**ruvB (Holliday junction branch migration complex subunit RuvB) in Staphylococcus aureus**

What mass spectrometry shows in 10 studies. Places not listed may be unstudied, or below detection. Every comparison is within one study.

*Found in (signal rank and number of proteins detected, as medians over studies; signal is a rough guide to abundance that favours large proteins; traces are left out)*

cultured cells  no. 820 of 1500 (8 studies, middle half 710 to 960)

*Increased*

pooled human serum (2 h) vs RPMI 1640 medium (2 h) [Staphylococcus aureus strain BPH2760 cultured cells]: 2.8-fold (n=6)
growth on bovine serum vs growth on BHI [Staphylococcus aureus JE2 (MRSA) cultures grown on agar]: 1.7-fold (n=5)